Ank1 (Ankyrin-1), Mus musculus

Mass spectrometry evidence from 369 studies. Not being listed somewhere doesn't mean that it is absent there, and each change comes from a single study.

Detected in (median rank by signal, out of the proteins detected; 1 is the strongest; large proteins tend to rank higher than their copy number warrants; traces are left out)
reticulocytes	no. 9 of 2000 (1 study)
blood basophils	no. 50 of 3700 (1 study)
blood myeloid cells	no. 270 of 6000 (1 study)
Purkinje cells	no. 210 of 2600 (1 study)
diaphragm	no. 380 of 6100 (1 study)
right atrium	no. 380 of 5500 (2 studies, 210 to 550)
spleen	no. 440 of 6600 (11 studies, middle half 260 to 580)
synovial fluid cells	no. 320 of 3100 (1 study)
preosteoclasts	no. 430 of 5600 (1 study)
left atrium	no. 460 of 5300 (2 studies, 260 to 660)
thalamus	no. 600 of 8800 (1 study)
femur	no. 550 of 6200 (1 study)
bone marrow	no. 470 of 4400 (4 studies, 300 to 1100)
lung	no. 500 of 5000 (19 studies, middle half 250 to 1000)
pelvis	no. 550 of 6100 (1 study)
ventral tegmental area	no. 450 of 3200 (1 study)
heart left ventricle	no. 570 of 5000 (3 studies, 190 to 1400)
forearm bone	no. 650 of 6400 (1 study)
lineage-negative bone marrow cells	no. 530 of 4000 (1 study)
tibialis anterior muscle	no. 370 of 2000 (3 studies, 340 to 860)
cerebellum	no. 500 of 3400 (13 studies, middle half 360 to 780)
right ventricle	no. 600 of 4800 (4 studies, 360 to 2200)
left ventricle	no. 600 of 4700 (6 studies, 410 to 2100)
gastrocnemius muscle	no. 530 of 3100 (6 studies, 330 to 780)
cerebral microvessels	no. 470 of 2300 (1 study)
muscle	no. 590 of 3500 (2 studies, 290 to 890)
calvaria	no. 680 of 4600 (1 study)
quadriceps muscle	no. 680 of 4000 (3 studies, 520 to 2200)
skeletal muscle	no. 710 of 3300 (15 studies, middle half 460 to 1300)
extensor digitorum longus muscle	no. 730 of 3400 (2 studies, 590 to 860)
midbrain	no. 950 of 5100 (1 study)
small mesenteric artery	no. 460 of 1100 (1 study)
spinal cord	no. 820 of 3300 (6 studies, 400 to 1500)
tendon	no. 870 of 3600 (1 study)
heart	no. 940 of 3700 (32 studies, middle half 520 to 1100)
soleus muscle	no. 1100 of 4500 (6 studies, 330 to 2000)
middle cerebral artery	no. 520 of 1100 (1 study)
brain	no. 1200 of 5400 (37 studies, middle half 580 to 1900)
sperm	no. 1100 of 4600 (2 studies)
aorta	no. 1000 of 4000 (4 studies, 330 to 2000)
triceps brachii muscle	no. 740 of 2000 (1 study)
brainstem	no. 1200 of 5000 (2 studies, 690 to 1700)
blood plasma	no. 570 of 1100 (2 studies, 480 to 660)
neuroblastoma tumor	no. 1600 of 8200 (2 studies, 980 to 2300)
mammary xenograft tumor (Homo sapiens with Mus musculus)	no. 1600 of 8100 (1 study)
dorsal root ganglion	no. 1700 of 7900 (3 studies, 940 to 2300)
hypothalamus	no. 1500 of 6200 (6 studies, 1100 to 2900)
gonadal adipose tissue	no. 1600 of 6400 (1 study)
skeletal muscle fibers	no. 820 of 1700 (2 studies, 630 to 1000)
epididymal white adipose tissue	no. 1500 of 4800 (5 studies, 1100 to 1800)
subcutaneous adipose tissue	no. 2000 of 8700 (1 study)
cerebral cortex	no. 1800 of 6300 (11 studies, middle half 950 to 2800)
prefrontal cortex	no. 1800 of 5600 (4 studies, 1600 to 2100)
visceral adipose tissue	no. 1900 of 6300 (2 studies, 1700 to 2100)
dentate gyrus	no. 1500 of 3800 (2 studies, 1300 to 1700)
flexor digitorum brevis muscle	no. 990 of 1700 (1 study)
adipose tissue	no. 2000 of 6500 (1 study)
forebrain	no. 2200 of 7600 (1 study)
rectus femoris muscle	no. 1300 of 2700 (1 study)
colon	no. 2100 of 6600 (2 studies, 260 to 4000)
sciatic nerve	no. 2100 of 6400 (5 studies, 550 to 3300)
olfactory bulb	no. 1600 of 3600 (3 studies, 810 to 1800)
brown adipose tissue	no. 1800 of 4500 (10 studies, middle half 680 to 2100)
striatum	no. 2000 of 5700 (7 studies, 1100 to 3200)
kidney	no. 1900 of 5200 (19 studies, middle half 1100 to 2900)
liver	no. 2000 of 5300 (56 studies, middle half 1200 to 2800)
cortical GFP-negative cells	no. 1800 of 3900 (2 studies, 1300 to 2200)
C2C12 myotubes	no. 2000 of 5300 (2 studies, 1200 to 2900)
thoracic aorta	no. 1900 of 4400 (2 studies, 460 to 3300)
neural retina	no. 2300 of 6200 (2 studies, 1400 to 3100)
corpus callosum	no. 2100 of 5100 (2 studies, 1600 to 2700)
heart infarct border zone	no. 1600 of 2900 (1 study)
hippocampus	no. 2100 of 5000 (27 studies, middle half 1500 to 2600)
frontal cortex	no. 2200 of 5400 (2 studies, 1900 to 2600)
subcutaneous white adipose tissue	no. 2400 of 6100 (3 studies, 1600 to 2700)
cardiomyocytes	no. 2300 of 5800 (2 studies, 1300 to 3400)
peritoneal mast cells	no. 2100 of 4700 (1 study)
retina	no. 2200 of 4600 (8 studies, middle half 1400 to 3200)
circle of Willis	no. 2200 of 4000 (1 study)
nucleus accumbens	no. 2700 of 5400 (1 study)
stomach	no. 3100 of 7100 (1 study)
muscle-tendon junction	no. 2200 of 3400 (1 study)
lung tumor	no. 2600 of 4400 (1 study)
cortex	no. 2900 of 5400 (2 studies, 1800 to 4000)
brain endothelial cells	no. 2600 of 4300 (5 studies, 1400 to 3300)
thymus	no. 3600 of 7900 (2 studies, 3300 to 3900)
hippocampal CA pyramidal cell layer	no. 2500 of 3800 (1 study)
peritoneal exudate cells	no. 2900 of 4700 (1 study)
microglia	no. 3600 of 7000 (1 study)
posterior presomitic mesoderm	no. 3700 of 7400 (1 study)
large intestine	no. 3700 of 7300 (1 study)
splenic red pulp macrophages	no. 3500 of 6400 (1 study)
embryo head	no. 3800 of 7400 (1 study)
ovary	no. 3500 of 5900 (1 study)
pancreas	no. 3800 of 7000 (3 studies, 1600 to 4200)
preCFU-E bone marrow progenitors	no. 3100 of 4400 (1 study)
paw skin	no. 3900 of 6900 (2 studies, 3800 to 4000)
muscle stem cells	no. 4000 of 6900 (1 study)
colon epithelial cells	no. 4200 of 7300 (2 studies, 3700 to 4700)
embryonic fibroblasts	no. 4500 of 7900 (2 studies, 4300 to 4700)
pancreatic islets	no. 4000 of 5900 (1 study)
anterior presomitic mesoderm	no. 4600 of 7500 (1 study)
glomeruli	no. 5600 of 9700 (1 study)
somites	no. 5000 of 7500 (1 study)
hippocampal neurons	no. 5300 of 8000 (1 study)

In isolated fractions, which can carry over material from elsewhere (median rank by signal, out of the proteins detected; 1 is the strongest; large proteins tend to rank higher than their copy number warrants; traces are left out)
spleen, integral membranes	no. 7 of 2200 (1 study)
lung, integral membranes	no. 10 of 2200 (1 study)
heart, integral membranes	no. 21 of 1100 (1 study)
brain, membranes	no. 110 of 3900 (3 studies, 88 to 260)
kidney, extracted fraction	no. 110 of 2300 (1 study)
spinal cord, insoluble fraction	no. 200 of 3800 (1 study)
blood plasma, extracellular vesicles	no. 140 of 1100 (2 studies, 52 to 230)
skeletal muscle, soluble fraction	no. 250 of 3100 (1 study)
lung, insoluble fraction	no. 200 of 2000 (1 study)
skeletal muscle, insoluble fraction	no. 240 of 1800 (1 study)
cerebellum, synaptic membranes	no. 330 of 3000 (1 study)
skeletal muscle, integral membranes	no. 200 of 1100 (1 study)
lung, soluble fraction	no. 290 of 1900 (1 study)
heart, membranes	no. 410 of 3800 (2 studies, 160 to 660)
brown adipose tissue, mitochondria	no. 280 of 1500 (3 studies, 150 to 330)
cerebral cortex, synaptoneurosomes	no. 680 of 8600 (1 study)
lung, nuclear extract	no. 900 of 7400 (1 study)
heart, decellularized extracellular matrix	no. 580 of 2600 (1 study)
brain, synaptosomes	no. 480 of 1800 (1 study)
heart left ventricle, soluble fraction	no. 710 of 3800 (1 study)
striatum, synaptosomes	no. 1000 of 7800 (1 study)
inferior colliculus, synaptosome-enriched P2 fraction	no. 850 of 4700 (1 study)
brain, synaptic vesicles	no. 730 of 3100 (1 study)
frontal cortex, synaptosomes	no. 690 of 2800 (1 study)
brain and spinal cord, myelin	no. 880 of 4400 (1 study)
heart, mitochondria	no. 750 of 3000 (1 study)
hippocampus, synaptosomes	no. 980 of 3900 (2 studies, 570 to 1400)
brain, pericentric heterochromatin	no. 840 of 2800 (1 study)
brain, nucleus	no. 910 of 3100 (1 study)
brain, synaptoneurosomes	no. 1200 of 4300 (1 study)

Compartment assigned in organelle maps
mitochondrion (UniProt gives cytoplasm and cytoskeleton)	cortical neurons

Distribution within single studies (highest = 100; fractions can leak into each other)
right atrium 100, left atrium 77, right ventricle 33, left ventricle 22
brain 100, kidney 42, liver 41
lung 100, kidney 1, spleen 1
tendon 100, skeletal muscle 24, muscle-tendon junction 15
microglia 100, BV-2 cells 3
cerebellum 100, hippocampus 19, cerebral cortex 18
spleen 100, bone marrow 94, lung 78, brain 39, down to large intestine 8
dorsal spinal cord 100, dorsal root ganglion 49, sciatic nerve 36, paw skin 12
fractions of neural stem cells: nucleus 100, whole 36, cytosol 12
cerebellum 100, tectum 40, striatum 16, olfactory bulb 16, down to hippocampus 12

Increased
brain of C57BL/6J mice; 4 weeks vs 1 week of age: 6.3× (n=9)
mouse EPP2 pancreatic cancer cells with doxycycline-induced Cas9; Elp3 knockout vs control, both with 50 nM rapamycin: 1.5× (n=5)
mouse EPP2 pancreatic cancer cells with doxycycline-induced Cas9; 50 nM rapamycin (40 h) vs DMSO in Elp3 knockout cells: 1.7× (n=5)
liver of male C57BL/6 mice; CCl4 vs olive oil control: 1.6× (n=3)
liver tissue of adult male C57BL/6N mice on a chow diet; IMT vs vehicle, both on a chow diet: 1.9× (n=3)
liver tissue of adult male C57BL/6N mice on a high-fat diet; IMT vs vehicle, both on a high-fat diet: 1.6× (n=3)
back skin of mice; old vs young: 2× (n=4)
subcutaneous white adipose tissue of male C57BL/6J mice; cold (5 °C) vs thermoneutral (30 °C), 3 weeks: 1.6× (n=5)

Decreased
aorta of Ldlr-deficient mice; high-fat diet vs regular chow diet, 6 months: 3.3× (n=4)
cranial motor neurons induced from mouse embryonic stem cells; cyclopiazonic acid (36 h) vs untreated: 1.4× (n=2)
gastrocnemius muscle of adult male mice; COX10 knockout vs wild type: 1.7× (n=3)
medium conditioned for 24 h by gonadal white adipose tissue adipocytes from high-fat-diet-fed mice; medium from Atg7 knockout adipocytes vs medium from wild type adipocytes, both on high-fat diet: 3.4× (n=4)
hearts of 26-day-old Bud23 fl/fl mice; Bud23 knockout (Mck-Cre) vs Cre-negative littermate control: 2.1× (n=3)
ultrapure mitochondria isolated from hearts of 17-week-old mice; Ssbp1 knockout vs control: 1.9× (n=5)
heart tissue of mice; heterozygous Chchd10 mutant knock-in vs wild type: 1.4× (n=4)
intestinal epithelial cells isolated from the colon of mice; wild-type Citrobacter rodentium infection vs uninfected: 1.6× (n=2)
extracted fraction of kidneys from mice; Pkd1nl/nl vs wild type: 5.3× (n=4)
liver of male C57BL/6 mice; NPLC0393 vs no NPLC0393, both with CCl4: 1.4× (n=3)
livers of adult female mice after 24 h fasting; hepatocyte Tsc1 knockout vs wild type: 1.8× (n=4)
livers of adult female mice after 24 h fasting; hepatocyte Tsc1 knockout with RagA GTP vs wild type: 2.8× (n=4)
lung tissue of mice; bleomycin-induced fibrosis at day 28 vs healthy day 0: 1.9× (n=4)
YFP-high sorted Purkinje neurons of mice; Mfn2 knockout vs control, at 8 weeks: 1.5× (n=3)

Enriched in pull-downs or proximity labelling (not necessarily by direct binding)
streptavidin pull-downs of biotinylated proteins from isolated cortical blood vessels of adult mice with astrocyte-specific AAV expression; astrocyte TurboID endfoot pull-down vs tdTomato control pull-down, both LPS-injected: 3.4× (n=3)
streptavidin pull-downs from L3-L5 dorsal root ganglia of adult mice fed biotin water; Advillin-Cre TurboID vs Cre-negative control, both given biotin water: 7.3× (n=8)
streptavidin pull-downs from plantar paw skin of adult mice fed biotin water; Advillin-Cre TurboID vs Cre-negative control, both given biotin water: quantified only in TurboID peripheral terminals (n=9)
streptavidin pull-downs from sternocleidomastoid muscle of biotin-injected mice; neurofascin-155-TurboID proximity labelling vs no-TurboID control: 43× (n=2)

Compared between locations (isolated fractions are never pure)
Mus musculus; isolated brain endothelial cells vs full brain tissue: 5.1× lower (n=4)
Mus musculus synaptic membranes; cerebellum vs hippocampus, males: 4.4× higher (n=4)
Mus musculus; cerebellum vs frontal cortex: 6.7× higher (n=8)
Mus musculus; GFP-positive interneurons vs GFP-negative cells, both from sham mice: quantified only in Sham GFP- (n=6)
Mus musculus; GFP-positive interneurons vs GFP-negative cells, both sham: 2.5× higher (n=6)
Mus musculus; dorsal spinal cord vs dorsal root ganglia: 2.1× higher (n=6)
Mus musculus; kidney vs brain: 2.4× lower (n=2)
Mus musculus nuclear extract; kidney vs liver, ZT4: 2.3× higher (n=3)
heart tissue of mice; left atrium vs left ventricle: 3.1× higher (n=3)
Mus musculus; liver vs brain: 2.4× lower (n=2)
Mus musculus; liver vs brain: 1.3× lower (n=2)
Mus musculus; lung vs kidney: 88× higher (n=3)
Mus musculus membranes; lung vs liver: 6.3× higher (n=3)
Mus musculus nuclear extract; lung vs liver, ZT7: 8.1× higher (n=3)
Mus musculus nuclear extract; lung vs liver, ZT10: 8.3× higher (n=3)
mouse neural stem cells; nucleus vs whole cell input: 2.8× higher (n=4)
mouse neural stem cells; nucleus vs cytosol: 8.5× higher (n=4)
heart tissue of mice; right atrium vs right ventricle: 2.4× higher (n=3)
soleus muscle of mice, dissected into parts; tendon vs central muscle: 3.9× higher (n=4)
soleus muscle of mice, dissected into parts; tendon vs muscle-tendon junction: 6.4× higher (n=4)

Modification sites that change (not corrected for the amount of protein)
S1675 phosphorylation (Q02357): hippocampus of adult male C57BL/6N mice; pilocarpine-induced status epilepticus vs mock treatment, both 4 h after, diazepam given to both: 1.4× lower (n=4)
S1675 phosphorylation (Q02357): hippocampus of adult male C57BL/6N mice; pilocarpine-induced status epilepticus vs mock treatment, both 24 h after, diazepam given to both: 1.4× lower (n=4)
S852 phosphorylation (Q02357): cultured hippocampal neurons from mouse embryos (DIV21); high KCl (56 mM, 5 min) vs low KCl (5.6 mM, 5 min): 1.9× lower (n=4)
T862 phosphorylation (Q02357): ULK1/ULK2 double knockout mouse embryonic fibroblasts; HBSS starvation (1 h) vs fed DMEM, in ULK1-re-expressing cells: 1.6× lower (n=5)